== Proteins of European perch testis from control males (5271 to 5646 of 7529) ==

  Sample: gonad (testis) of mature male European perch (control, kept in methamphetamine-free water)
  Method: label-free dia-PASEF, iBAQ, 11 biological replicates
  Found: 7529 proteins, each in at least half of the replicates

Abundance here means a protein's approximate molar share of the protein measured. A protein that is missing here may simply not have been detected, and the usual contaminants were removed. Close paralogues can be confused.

A0A484CQS8 (Serum response factor-binding protein 1): 5.8 ppm; A0A484CY42 (X-linked interleukin-1 receptor accessory protein-like 2): 5.8 ppm; A0A6A5DYW6 (Disheveled-associated activator of morphogenesis 2): 5.8 ppm; A0A6A5FRG7 (Fork-head domain-containing protein): 5.8 ppm; A0A484C660 (protein-tyrosine-phosphatase): 5.8 ppm; A0A6A5ELK5 (Ig-like domain-containing protein): 5.8 ppm; EPR50_G00122990 (non-specific serine/threonine protein kinase): 5.8 ppm; PFLUV_G00231040 (Spectrin beta chain): 5.8 ppm; A0A6A5E334 (RING-type E3 ubiquitin transferase): 5.8 ppm; EPR50_G00209590 (Uncharacterized protein): 5.8 ppm; PFLUV_G00109210 (Kinesin motor domain-containing protein): 5.8 ppm; A0A6A5EAC4 (Rotatin N-terminal domain-containing protein): 5.8 ppm; A0A6A5FBL7 (DH domain-containing protein): 5.8 ppm; EPR50_G00046400 (Rho GTPase-activating protein 25): 5.8 ppm; A0A484CF12 (AF4/FMR2 C-terminal homology domain-containing protein): 5.8 ppm; PFLUV_G00025450 (Neurogenic mastermind-like N-terminal domain-containing protein): 5.8 ppm.
A0A484DEX7 (DRBM domain-containing protein): 5.8 ppm; PFLUV_G00179150 (Actin interacting protein 3-like C-terminal domain-containing protein): 5.8 ppm; A0A484DNM0 (RNA helicase): 5.8 ppm; A0A6A5DTA7 (Netrin receptor DCC): 5.8 ppm; EPR50_G00030630 (PHD-type domain-containing protein): 5.8 ppm; A0A484DBK8 (alpha-1,2-Mannosidase): 5.8 ppm; A0A484CAT6 (Leucine-rich repeat flightless-interacting protein 2): 5.8 ppm; PFLUV_G00151380 (PH domain-containing protein): 5.8 ppm; A0A484CPB8 (Microtubule actin crosslinking factor 1): 5.8 ppm; A0A6A5FAR2 (G2 and S phase-expressed protein 1 N-terminal domain-containing protein): 5.8 ppm; A0A6A5FJF1 (Phorbol-ester/DAG-type domain-containing protein): 5.8 ppm; A0A484DH26 (Rho-GAP domain-containing protein): 5.8 ppm; PFLUV_G00218940 (Myosin tail domain-containing protein): 5.8 ppm; A0A6A5FIS4 (Calcium-transporting ATPase): 5.8 ppm; A0A6A5EDH7 (DUF4472 domain-containing protein): 5.8 ppm; PFLUV_G00244780 (CFA20 domain-containing protein): 5.8 ppm.
EPR50_G00157480 (Centriolar coiled-coil protein of 110 kDa): 5.8 ppm; PFLUV_G00236030 (Enoyl reductase (ER) domain-containing protein): 5.8 ppm; A0A6A5EYV9 (Glomulin, FKBP associated protein b): 5.8 ppm; EPR50_G00003500 (LIM zinc-binding domain-containing protein): 5.7 ppm; A0A484D5X7 (PH domain-containing protein): 5.7 ppm; A0A6A5EE45 (Guanine nucleotide exchange factor VAV2): 5.7 ppm; A0A484CV05 (Myocilin): 5.7 ppm; EPR50_G00134590 (Uncharacterized protein): 5.7 ppm; A0A484CGV3 (SOGA coiled-coil domain-containing protein): 5.7 ppm; EPR50_G00235110 (Vacuolar protein sorting-associated protein 16 homolog): 5.7 ppm; EPR50_G00015550 (Myosin motor domain-containing protein): 5.7 ppm; PFLUV_G00266790 (RING-type domain-containing protein): 5.7 ppm; A0A484CKU9 (Growth factor receptor-bound protein 10): 5.7 ppm; A0A6A5DU80 (Ceramide transfer protein): 5.7 ppm; A0A484C9U5 (Vacuolar protein sorting-associated protein 18 homolog): 5.7 ppm; EPR50_G00165620 (Golgin subfamily A member 6-like protein 22): 5.7 ppm.
EPR50_G00053710 (Coiled-coil domain-containing protein 158): 5.7 ppm; PFLUV_G00004890 (FHA domain-containing protein): 5.7 ppm; A0A6A5EJN6 (DNA replication licensing factor MCM5): 5.7 ppm; A0A6A5ENA5 ([Histone H3]-dimethyl-L-lysine(36) demethylase): 5.7 ppm; A0A484DK73 (Tektin): 5.7 ppm; A0A484CVE8 (Uncharacterized protein): 5.7 ppm; PFLUV_G00108030 (PIN domain-containing protein): 5.7 ppm; PFLUV_G00016280 (NACHT-associated domain-containing protein): 5.7 ppm; A0A484C776 (non-specific serine/threonine protein kinase): 5.7 ppm; PFLUV_G00213510 (Bucky ball): 5.7 ppm; A0A484DE23 (Ubiquitin carboxyl-terminal hydrolase): 5.7 ppm; EPR50_G00058350 (Dendritic cell-specific transmembrane protein-like domain-containing protein): 5.7 ppm; EPR50_G00086180 (Uncharacterized protein): 5.7 ppm; A0A6A5FAA0 (Myb-related protein B): 5.7 ppm; A0A6A5FDR4 (Ras GTPase-activating protein 1): 5.7 ppm; PFLUV_G00231790 (Ubiquitin-like protease family profile domain-containing protein): 5.7 ppm.
A0A6A5ELK3 (J domain-containing protein): 5.7 ppm; A0A6A5DMN6 (IKBKB interacting protein): 5.7 ppm; A0A484DKU3 (Circadian locomoter output cycles protein kaput): 5.7 ppm; PFLUV_G00102520 (Protein kinase domain-containing protein): 5.7 ppm; A0A6A5FN06 (Protein kinase domain-containing protein): 5.7 ppm; A0A6A5FNS6 (Disintegrin and metalloproteinase domain-containing protein 10): 5.7 ppm; A0A484CTP1 (FH2 domain-containing protein): 5.7 ppm; A0A6A5EM96 (C2H2-type domain-containing protein): 5.7 ppm; A0A6A5F4Q2 (Splicing factor Cactin): 5.7 ppm; EPR50_G00177410 (Thrombospondin-like N-terminal domain-containing protein): 5.7 ppm; A0A6A5ERD5 (Janus kinase and microtubule-interacting protein C-terminal domain-containing protein): 5.7 ppm; A0A6A5E938 (Ubiquitin-like protease family profile domain-containing protein): 5.7 ppm; A0A484D580 (SEFIR domain-containing protein): 5.7 ppm; A0A6A5F462 (Uncharacterized protein): 5.7 ppm; PFLUV_G00167480 (FH2 domain-containing protein): 5.7 ppm; EPR50_G00132530 (ubiquitinyl hydrolase 1): 5.7 ppm.
A0A6A5FHZ8 (C2 domain-containing protein): 5.7 ppm; EPR50_G00200020 (RNA-binding protein 4.1): 5.7 ppm; A0A6A5FA60 (Exocyst complex component Sec3 PIP2-binding N-terminal domain-containing protein): 5.7 ppm; EPR50_G00028430 (PNK FHA domain-containing protein): 5.7 ppm; PFLUV_G00168690 (IRS-type PTB domain-containing protein): 5.7 ppm; EPR50_G00136590 (Arsenite-resistance protein 2): 5.7 ppm; A0A484DJG1 (Aftiphilin clathrin-binding box domain-containing protein): 5.7 ppm; EPR50_G00087610 (Centrosomal protein 152): 5.7 ppm; A0A484CGY6 (Protein kinase domain-containing protein): 5.7 ppm; A0A6A5EIW7 (RING-type E3 ubiquitin transferase): 5.7 ppm; A0A6A5EK21 (Fas-binding factor 1 C-terminal domain-containing protein): 5.6 ppm; A0A6A5F4B8 (PPM-type phosphatase domain-containing protein): 5.6 ppm; A0A6A5EGR3 (non-specific serine/threonine protein kinase): 5.6 ppm; EPR50_G00091110 (Phosphatidylinositol 4-phosphate 3-kinase C2 domain-containing subunit alpha): 5.6 ppm; EPR50_G00141510 (Histone-lysine N-methyltransferase): 5.6 ppm; PFLUV_G00021520 (SRCR domain-containing protein): 5.6 ppm.
A0A484DMR4 (Cadherin domain-containing protein): 5.6 ppm; A0A6A5EFR7 (Junctional cadherin 5 associated a): 5.6 ppm; A0A484C3U0 (HTH OST-type domain-containing protein): 5.6 ppm; EPR50_G00002990 (Bifunctional purine biosynthesis protein ATIC): 5.6 ppm; EPR50_G00030150 (Uncharacterized protein): 5.6 ppm; A0A484DMX4 (CCHC NOA-type domain-containing protein): 5.6 ppm; PFLUV_G00216310 (Plasminogen): 5.6 ppm; A0A484CWF5 (Integrin beta): 5.6 ppm; A0A484CFM1 (I/LWEQ domain-containing protein): 5.6 ppm; A0A6A5DQ30 (Anion exchange protein): 5.6 ppm; A0A6A5DPD9 (USP domain-containing protein): 5.6 ppm; A0A6A5DW68 (Vacuolar protein sorting-associated protein 51 homolog): 5.6 ppm; A0A6A5EGI8 (Myotubularin phosphatase domain-containing protein): 5.6 ppm; EPR50_G00191990 (Cortactin-binding protein-2 N-terminal domain-containing protein): 5.6 ppm; A0A6A5DWD2 (WSC domain-containing protein): 5.6 ppm; A0A6A5E0Q1 (CDT1 Geminin-binding domain-containing protein): 5.6 ppm.
A0A6A5FEF8 (SID1 transmembrane family member 2): 5.6 ppm; PFLUV_G00153550 (KIAA1522): 5.6 ppm; PFLUV_G00152680 (Fucosyltransferase): 5.6 ppm; PFLUV_G00258260 (Peptidase M13 N-terminal domain-containing protein): 5.6 ppm; A0A6A5F726 (Prickle-like protein 1): 5.6 ppm; A0A6A5F1X2 (J domain-containing protein): 5.6 ppm; A0A6A5EZX5 (Helicase ATP-binding domain-containing protein): 5.6 ppm; A0A484C4R1 (Diacylglycerol kinase): 5.6 ppm; PFLUV_G00015260 (B30.2/SPRY domain-containing protein): 5.6 ppm; PFLUV_G00128380 (Ig-like domain-containing protein): 5.6 ppm; A0A6A5EB16 (RING-type domain-containing protein): 5.6 ppm; A0A484CTT2 (Phosphatidylinositol 3-kinase regulatory subunit beta): 5.6 ppm; A0A6A5F2A2 (Leucine-rich repeat flightless-interacting protein 1-like): 5.6 ppm; PFLUV_G00173740 (DNA topoisomerase): 5.6 ppm; PFLUV_G00157070 (C2H2-type domain-containing protein): 5.6 ppm; A0A484BZ79 (Tensin): 5.6 ppm.
A0A484CYF3 (Actin-binding LIM protein 3): 5.6 ppm; PFLUV_G00057760 (ELKS/RAB6-interacting/CAST family member 2): 5.6 ppm; A0A484CV09 (Unconventional myosin-X): 5.6 ppm; A0A484D794 (Uncharacterized protein): 5.6 ppm; A0A484CBY9 (Trafficking protein particle complex subunit 12): 5.6 ppm; PFLUV_G00186670 (Pyrin domain-containing protein): 5.6 ppm; EPR50_G00181060 (RNA helicase): 5.6 ppm; A0A484C4G0 (Rab3-GAP regulatory subunit N-terminal domain-containing protein): 5.6 ppm; A0A6A5E5W4 (Zinc finger protein 750-like zinc finger domain-containing protein): 5.5 ppm; A0A6A5ETT8 (Prolyl endopeptidase): 5.5 ppm; A0A6A5DZV2 (C2H2-type domain-containing protein): 5.5 ppm; A0A484C4L5 (Transmembrane and coiled-coil domain family 3): 5.5 ppm; EPR50_G00012770 (Spindle assembly checkpoint component MAD1): 5.5 ppm; A0A484CEQ4 (V-SNARE coiled-coil homology domain-containing protein): 5.5 ppm; A0A484CYA9 (RING-type domain-containing protein): 5.5 ppm; A0A6A5F8L5 (Arf-GAP with coiled-coil, ANK repeat and PH domain-containing protein): 5.5 ppm.
A0A6A5F6B2 (receptor protein-tyrosine kinase): 5.5 ppm; EPR50_G00097310 (Myosin motor domain-containing protein): 5.5 ppm; A0A6A5EXK3 (Myelin transcription factor 1 domain-containing protein): 5.5 ppm; A0A6A5E505 (BTB domain-containing protein): 5.5 ppm; A0A484CXI8 (Histone-lysine N-methyltransferase): 5.5 ppm; EPR50_G00176130 (Arginyl-tRNA--protein transferase 1): 5.5 ppm; A0A484CC76 (Collagen alpha-1(IX) chain): 5.5 ppm; PFLUV_G00077080 (Kinesin-like protein): 5.5 ppm; PFLUV_G00259720 (B30.2/SPRY domain-containing protein): 5.5 ppm; A0A6A5EEF9 (ATP-dependent DNA helicase): 5.5 ppm; A0A6A5F9P2 (Neurocan core protein): 5.5 ppm; EPR50_G00181430 (WH2 domain-containing protein): 5.5 ppm; PFLUV_G00006440 (Structure-specific endonuclease subunit SLX4): 5.5 ppm; A0A6A5EUU0 (Importin N-terminal domain-containing protein): 5.5 ppm; EPR50_G00156910 (Dynein regulatory complex subunit 3): 5.5 ppm; A0A6A5ECQ8 (Cytosolic carboxypeptidase 2): 5.5 ppm.
PFLUV_G00052290 (HECT-type E3 ubiquitin transferase): 5.5 ppm; EPR50_G00220190 (HP domain-containing protein): 5.5 ppm; A0A6A5FM16 (CARMIL C-terminal domain-containing protein): 5.5 ppm; A0A484D2H3 (Protein inhibitor of activated STAT, 1b): 5.5 ppm; A0A6A5EGJ9 (NUDE domain-containing protein): 5.5 ppm; A0A6A5E3V3 (F5/8 type C domain-containing protein): 5.5 ppm; A0A6A5EXV9 (E3 ubiquitin-protein ligase CBL): 5.5 ppm; EPR50_G00130750 (Myosin tail domain-containing protein): 5.5 ppm; A0A6A5DP71 (Fibrosin): 5.5 ppm; A0A6A5DUH1 (Uncharacterized protein): 5.5 ppm; A0A484DHF0 (DEP domain-containing protein): 5.5 ppm; A0A6A5EQU7 (Phosphoinositide phospholipase C): 5.5 ppm; A0A6A5FRZ9 (Thioredoxin domain-containing protein): 5.5 ppm; PFLUV_G00109860 (Chloride channel CLIC-like protein 1): 5.5 ppm; A0A6A5F631 (Prickle-like protein 2): 5.5 ppm; EPR50_G00171090 (Fibrillar collagen NC1 domain-containing protein): 5.5 ppm.
A0A484DDI1 (Interferon-induced GTP-binding protein Mx): 5.5 ppm; A0A6A5EEQ6 (Ras-GEF domain-containing protein): 5.5 ppm; A0A6A5EYJ9 (Complement component C8 beta chain): 5.4 ppm; A0A6A5EUC7 (Cytochrome P450 1A1): 5.4 ppm; EPR50_G00173680 (AIG1-type G domain-containing protein): 5.4 ppm; A0A484C901 (Mediator of RNA polymerase II transcription subunit 24): 5.4 ppm; A0A484BYU2 (Kinesin-like protein): 5.4 ppm; EPR50_G00074270 (Cadherin domain-containing protein): 5.4 ppm; A0A484D556 (Intraflagellar transport protein 122 homolog): 5.4 ppm; EPR50_G00092090 (SOCS box domain-containing protein): 5.4 ppm; A0A6A5F033 (Cadherin domain-containing protein): 5.4 ppm; A0A6A5FKH0 (Letm1 RBD domain-containing protein): 5.4 ppm; PFLUV_G00161640 (HAT C-terminal dimerisation domain-containing protein): 5.4 ppm; EPR50_G00112070 (Microtubule-associated tumor suppressor 1 homolog): 5.4 ppm; A0A6A5EWK0 (BTB domain-containing protein): 5.4 ppm; A0A484CBZ1 (non-specific serine/threonine protein kinase): 5.4 ppm.
A0A6A5FFH8 (Uncharacterized protein): 5.4 ppm; A0A484C5H8 (Unconventional myosin-X-like): 5.4 ppm; PFLUV_G00146390 (Synaptotagmin-like protein 5): 5.4 ppm; EPR50_G00131650 (Actin interacting protein 3-like C-terminal domain-containing protein): 5.4 ppm; A0A484D1V7 (Fibulin-1): 5.4 ppm; A0A6A5ENW2 (Regulator of telomere elongation helicase 1): 5.4 ppm; EPR50_G00146770 (Claspin): 5.4 ppm; A0A6A5EPX4 (F5/8 type C domain-containing protein): 5.4 ppm; EPR50_G00023750 (Myosin motor domain-containing protein): 5.4 ppm; A0A484D957 (threonine--tRNA ligase): 5.4 ppm; EPR50_G00064690 (Nibrin): 5.4 ppm; PFLUV_G00064280 (C-type lectin domain-containing protein): 5.4 ppm; A0A484DBA4 (Inversin): 5.4 ppm; PFLUV_G00122280 (Uncharacterized protein): 5.4 ppm; A0A484DBT5 (DNA polymerase kappa): 5.4 ppm; PFLUV_G00020580 (Golgi integral membrane protein 4): 5.4 ppm.
A0A484DF63 (tRNA-intron lyase): 5.4 ppm; A0A484DA43 (RBR-type E3 ubiquitin transferase): 5.4 ppm; A0A6A5EJ04 (Mitogen-activated protein kinase): 5.4 ppm; PFLUV_G00227030 (SGNH hydrolase-type esterase domain-containing protein): 5.4 ppm; A0A484CCK0 (Oxysterol-binding protein): 5.4 ppm; A0A484CL25 (Glutamate receptor): 5.4 ppm; A0A6A5FIH7 (Uncharacterized protein): 5.4 ppm; A0A484CSV7 (RNA-binding protein 27): 5.4 ppm; A0A6A5F1Z2 (ceramidase): 5.4 ppm; A0A484CFQ7 (SOCS box domain-containing protein): 5.4 ppm; EPR50_G00118400 (Retinol dehydrogenase 1): 5.4 ppm; EPR50_G00087840 (ClpX-type ZB domain-containing protein): 5.4 ppm; EPR50_G00116970 (Collagen IV NC1 domain-containing protein): 5.4 ppm; A0A484C6V9 (Delta-like protein): 5.4 ppm; PFLUV_G00214140 (Integrase catalytic domain-containing protein): 5.4 ppm; PFLUV_G00152790 (ABC1 atypical kinase-like domain-containing protein): 5.4 ppm.
EPR50_G00124190 (Integrase catalytic domain-containing protein): 5.4 ppm; A0A6A5FF94 (SWI/SNF complex subunit SMARCC1): 5.4 ppm; EPR50_G00162960 (PB1 domain-containing protein): 5.4 ppm; A0A6A5FN12 (Cadherin domain-containing protein): 5.4 ppm; A0A484DQ63 (rRNA adenine N(6)-methyltransferase): 5.4 ppm; PFLUV_G00019300 (Peptidase M60 domain-containing protein): 5.4 ppm; PFLUV_G00070650 (Myeloid-specific peroxidase): 5.4 ppm; PFLUV_G00060840 (SAM-dependent MTase RsmB/NOP-type domain-containing protein): 5.4 ppm; EPR50_G00145890 (TFIIS N-terminal domain-containing protein): 5.4 ppm; EPR50_G00009690 (Transient receptor potential cation channel subfamily M member 1): 5.4 ppm; A0A484C3Y8 (AAA+ ATPase domain-containing protein): 5.4 ppm; A0A6A5EDT3 (Regulating synaptic membrane exocytosis 2): 5.4 ppm; A0A6A5F5Q4 (AF4/FMR2 C-terminal homology domain-containing protein): 5.4 ppm; A0A484CCA8 (Calponin-homology (CH) domain-containing protein): 5.4 ppm; EPR50_G00172860 (PG-M): 5.4 ppm; EPR50_G00167630 (Poly [ADP-ribose] polymerase): 5.4 ppm.
EPR50_G00101270 (Nucleoprotein TPR/MLP1 domain-containing protein): 5.3 ppm; PFLUV_G00036830 (ZP domain-containing protein): 5.3 ppm; EPR50_G00101800 (Uncharacterized protein): 5.3 ppm; A0A484CW47 (Histone deacetylase): 5.3 ppm; A0A6A5FBA8 (C2H2-type domain-containing protein): 5.3 ppm; A0A6A5EAA3 (Importin-13): 5.3 ppm; A0A6A5F190 (CUB domain-containing protein): 5.3 ppm; EPR50_G00114320 (A kinase (PRKA) anchor protein 11): 5.3 ppm; PFLUV_G00060120 (Protein FAM217B): 5.3 ppm; A0A6A5EGV6 (SH3 domain-containing protein): 5.3 ppm; A0A6A5EYP5 (Sema domain-containing protein): 5.3 ppm; EPR50_G00151370 (non-specific serine/threonine protein kinase): 5.3 ppm; A0A484CJK9 (Mtr4 exosome RNA helicase): 5.3 ppm; A0A6A5FFJ3 (TOG domain-containing protein): 5.3 ppm; A0A6A5DRW1 (Signal-induced proliferation-associated 1-like protein 2): 5.3 ppm; EPR50_G00035780 (Specifically androgen-regulated gene protein): 5.3 ppm.
A0A484DER9 (Immunoglobulin-like and fibronectin type III domain-containing protein 1): 5.3 ppm; A0A6A5EJ47 (Pleckstrin homology domain-containing family H member 2): 5.3 ppm; A0A6A5DQS1 (methylmalonate-semialdehyde dehydrogenase (CoA acylating)): 5.3 ppm; EPR50_G00071980 (Protein kinase domain-containing protein): 5.3 ppm; PFLUV_G00056170 (Bromodomain adjacent to zinc finger domain protein 2A): 5.3 ppm; PFLUV_G00236420 (CAP-Gly domain-containing protein): 5.3 ppm; A0A6A5E1D9 (BTB domain-containing protein): 5.3 ppm; A0A484D9F1 (SEP domain-containing protein): 5.3 ppm; EPR50_G00022130 (C2H2-type domain-containing protein): 5.3 ppm; EPR50_G00176740 (Kinesin motor domain-containing protein): 5.3 ppm; PFLUV_G00240450 (RNA helicase): 5.3 ppm; PFLUV_G00206430 (Adenomatous polyposis coli protein): 5.3 ppm; PFLUV_G00270750 (Cystic fibrosis transmembrane conductance regulator): 5.3 ppm; EPR50_G00072570 (Nck-associated protein 5 C-terminal domain-containing protein): 5.3 ppm; EPR50_G00234790 (PH domain-containing protein): 5.3 ppm; A0A484DFY1 (Polybromo 1): 5.3 ppm.
A0A6A5ER98 (BTB domain-containing protein): 5.3 ppm; PFLUV_G00259440 (ribonuclease H): 5.3 ppm; A0A6A5EVU3 (X-ray repair cross-complementing protein 5): 5.3 ppm; A0A6A5ESV0 (Rab-GAP TBC domain-containing protein): 5.3 ppm; PFLUV_G00180570 ([histone H4]-N-methyl-L-lysine20 N-methyltransferase KMT5B): 5.3 ppm; EPR50_G00155730 (DNA 3'-5' helicase): 5.3 ppm; A0A484DKX4 (C3/C5 convertase): 5.3 ppm; A0A484CVW8 (PDZ domain-containing protein): 5.3 ppm; A0A6A5EK17 (FA complementation group B): 5.3 ppm; A0A6A5F9H5 (Protein kinase domain-containing protein): 5.3 ppm; PFLUV_G00099830 (DUF3715 domain-containing protein): 5.3 ppm; EPR50_G00232890 (FYVE, RhoGEF and PH domain-containing protein 4): 5.3 ppm; A0A6A5EVY9 (Zinc-finger domain-containing protein): 5.3 ppm; A0A484D350 (PPM-type phosphatase domain-containing protein): 5.3 ppm; A0A484DLF0 (Myosin-9): 5.2 ppm; A0A484DB55 (LEM domain-containing protein): 5.2 ppm.
A0A484CYL8 (Uncharacterized protein): 5.2 ppm; PFLUV_G00268090 (UDENN domain-containing protein): 5.2 ppm; EPR50_G00045020 (Ornithine decarboxylase): 5.2 ppm; A0A6A5EYI0 (TNFR-Cys domain-containing protein): 5.2 ppm; A0A6A5EJ52 (ASD2 domain-containing protein): 5.2 ppm; A0A484CD56 (Transcription factor 4): 5.2 ppm; A0A6A5ERS7 ([Histone H3]-dimethyl-L-lysine(36) demethylase): 5.2 ppm; EPR50_G00002130 (Peptidase M12B domain-containing protein): 5.2 ppm; A0A6A5EHL7 (Uncharacterized protein): 5.2 ppm; EPR50_G00062670 (Mediator of DNA damage checkpoint protein 1): 5.2 ppm; A0A6A5FPB5 (Ca2+-dependent activator protein for secretion b): 5.2 ppm; A0A484DGW5 (Protein kinase domain-containing protein): 5.2 ppm; A0A6A5F1G6 (RRM domain-containing protein): 5.2 ppm; A0A6A5FHA1 (RAVE complex protein Rav1 C-terminal domain-containing protein): 5.2 ppm; A0A6A5EDB3 (Multiple PDZ domain protein): 5.2 ppm; A0A484D1P3 (Lon protease homolog 2, peroxisomal): 5.2 ppm.
A0A484CUT1 (Amyloid-beta A4 protein): 5.2 ppm; A0A6A5EE50 (Uncharacterized protein): 5.2 ppm; PFLUV_G00123550 (BTB domain-containing protein): 5.2 ppm; A0A6A5FN21 (Kinesin motor domain-containing protein): 5.2 ppm; A0A6A5FRS7 (Coronin): 5.2 ppm; PFLUV_G00004660 (Glutamate receptor): 5.2 ppm; A0A484CAP8 (Brain-enriched guanylate kinase-associated protein): 5.2 ppm; A0A484DF50 (Eukaryotic translation initiation factor 4 gamma 3): 5.2 ppm; A0A6A5ETS7 (Transcription factor RFX3): 5.2 ppm; A0A484DFW7 (Msx2-interacting protein): 5.2 ppm; A0A6A5DQW4 (Cortactin-binding protein-2 N-terminal domain-containing protein): 5.2 ppm; PFLUV_G00228560 (Vitellogenin domain-containing protein): 5.2 ppm; PFLUV_G00181370 (Polycomb protein VEFS-Box domain-containing protein): 5.2 ppm; PFLUV_G00092100 (THAP-type domain-containing protein): 5.2 ppm; A0A6A5FBX3 (non-specific serine/threonine protein kinase): 5.2 ppm; A0A6A5E7X6 (Neurexin 3): 5.2 ppm.
A0A484DG44 (non-specific serine/threonine protein kinase): 5.2 ppm; PFLUV_G00181600 (CWF21 domain-containing protein): 5.2 ppm; A0A484CWW1 (phosphoinositide 5-phosphatase): 5.2 ppm; EPR50_G00220010 (Microtubule-associated protein): 5.2 ppm; PFLUV_G00039030 (Voltage-dependent L-type calcium channel subunit alpha): 5.2 ppm; A0A484D8S7 (C2H2-type domain-containing protein): 5.2 ppm; A0A484D296 (non-specific serine/threonine protein kinase): 5.2 ppm; A0A484DJQ1 (Transcription elongation factor SPT5): 5.2 ppm; EPR50_G00092110 (Ubiquitin-like domain-containing protein): 5.2 ppm; PFLUV_G00049500 (Retinoblastoma-like 1 (p107)): 5.2 ppm; A0A6A5EBE8 (UBA domain-containing protein): 5.2 ppm; EPR50_G00143480 (Reverse transcriptase domain-containing protein): 5.2 ppm; EPR50_G00129770 (VWFA domain-containing protein): 5.2 ppm; EPR50_G00092320 (AAA+ ATPase domain-containing protein): 5.2 ppm; A0A6A5FBP8 (Prickle-like protein 2): 5.2 ppm; EPR50_G00168930 (Coronin): 5.2 ppm.
PFLUV_G00103850 (non-specific protein-tyrosine kinase): 5.2 ppm; A0A6A5E7G1 (HOOK N-terminal domain-containing protein): 5.2 ppm; A0A484C6P2 (PH domain-containing protein): 5.2 ppm; A0A484CRZ7 (RGS domain-containing protein): 5.2 ppm; A0A6A5F543 (PDZ domain-containing protein): 5.2 ppm; A0A6A5FQX4 (EF-hand domain-containing protein): 5.2 ppm; A0A6A5FK62 (Uncharacterized protein): 5.2 ppm; A0A484CD82 (SAM domain-containing protein): 5.1 ppm; EPR50_G00172420 (Metal transporter): 5.1 ppm; A0A6A5E9W1 (Uncharacterized protein): 5.1 ppm; PFLUV_G00105460 (Adenomatous polyposis coli protein basic domain-containing protein): 5.1 ppm; A0A484DIY2 (PH domain-containing protein): 5.1 ppm; A0A484CMD2 (Transcription initiation factor TFIID subunit 6): 5.1 ppm; A0A6A5DYN4 (HECT-type E3 ubiquitin transferase): 5.1 ppm; A0A6A5DV91 (Rap-GAP domain-containing protein): 5.1 ppm; PFLUV_G00105620 (NTR domain-containing protein): 5.1 ppm.
PFLUV_G00033980 (GCF C-terminal domain-containing protein): 5.1 ppm; A0A484D2Z8 (Death domain-containing protein): 5.1 ppm; A0A6A5E8E4 (Rab-GAP TBC domain-containing protein): 5.1 ppm; EPR50_G00008870 (ZP domain-containing protein): 5.1 ppm; A0A6A5DQD0 (Tripartite motif-containing protein 65): 5.1 ppm; A0A484CYP4 (Protein sel-1 homolog 3-like): 5.1 ppm; PFLUV_G00103230 (C2H2-type domain-containing protein): 5.1 ppm; A0A484CXR3 (LIM zinc-binding domain-containing protein): 5.1 ppm; EPR50_G00197090 (LIM zinc-binding domain-containing protein): 5.1 ppm; A0A6A5EHL5 (AF-9 ANC1 homology domain-containing protein): 5.1 ppm; EPR50_G00213430 (Mediator of RNA polymerase II transcription subunit 1): 5.1 ppm; PFLUV_G00199050 (Fibrillar collagen NC1 domain-containing protein): 5.1 ppm; A0A6A5EHF7 (E1A-binding protein p400): 5.1 ppm; A0A484CV11 (Ubiquitin-like protease family profile domain-containing protein): 5.1 ppm; A0A6A5EXF9 (Disintegrin domain-containing protein): 5.1 ppm; A0A6A5DQJ6 (LRRCT domain-containing protein): 5.1 ppm.
A0A6A5EXL7 (non-specific serine/threonine protein kinase): 5.1 ppm; A0A484C833 (Uncharacterized protein): 5.1 ppm; A0A484D9Z9 (Doublecortin domain-containing protein): 5.1 ppm; A0A6A5F789 (Rab-GAP TBC domain-containing protein): 5.1 ppm; A0A484D7T1 (Btz domain-containing protein): 5.1 ppm; EPR50_G00157170 (SAM domain-containing protein): 5.1 ppm; A0A484CM18 (Retinoblastoma-associated protein A-box domain-containing protein): 5.1 ppm; PFLUV_G00015330 (B30.2/SPRY domain-containing protein): 5.1 ppm.